**FMS1 Polyamine oxidase FMS1 in Saccharomyces cerevisiae [P50264]**

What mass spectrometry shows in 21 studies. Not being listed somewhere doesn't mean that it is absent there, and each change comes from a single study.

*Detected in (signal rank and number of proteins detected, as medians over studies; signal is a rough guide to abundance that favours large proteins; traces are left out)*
* meiotic cells — no. 1300 of 2600 (1 study)
* cultured cells — no. 1900 of 3600 (15 studies, middle half 1600 to 2300)

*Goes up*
* wild-type Saccharomyces cerevisiae cells grown in SCD medium; tunicamycin (4 h) vs untreated: 7.6× (n=4)
* wild-type Saccharomyces cerevisiae cells grown in SCD medium; tunicamycin (4 h) vs untreated, in rpn4 deletion cells: 6.8× (n=4)
* diploid SK1 budding yeast cells; 10 h vs 0 h in sporulation medium: 2.6× (n=3)
* Saccharomyces cerevisiae cells; UPF3 deletion vs wild type: 1.9× (n=4)
* clarified lysate of Saccharomyces cerevisiae BY4742 cells from log-phase culture; desiccated and rehydrated soluble fraction vs total lysate: 2.5× (n=3)
* whole-cell homogenate of Saccharomyces cerevisiae (strain SSY122) cells grown in SCD medium; 8 mM DTT (2 h) vs untreated: quantified only in DTT (n=3)
* whole-cell homogenate of Saccharomyces cerevisiae (strain SSY122) cells grown in SCD medium; 2 ug/ml tunicamycin (3 h) vs untreated: quantified only in tunicamycin (n=3)
* haploid Saccharomyces cerevisiae cells grown in SCD medium; prior heat shock vs no heat shock, 1 h glucose starvation: 1.6× (n=4)
* haploid Saccharomyces cerevisiae cells grown in SCD medium; prior heat shock vs no heat shock, 1 h glucose starvation with antimycin A: 1.7× (n=4)
* haploid Saccharomyces cerevisiae cells grown in SCD medium; prior heat shock vs no heat shock, 20 h glucose starvation with antimycin A: 1.7× (n=4)

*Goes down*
* soluble fraction of Saccharomyces cerevisiae cultures; 46 °C for 10 min vs 25 °C: 4.1× (n=3)
* soluble fraction of Saccharomyces cerevisiae cultures; 46 °C for 30 min vs 25 °C: quantified only in 25 °C (n=3)
* whole cells of Saccharomyces cerevisiae strain BY4741; oleate vs glucose as carbon source: 2.5× (n=4)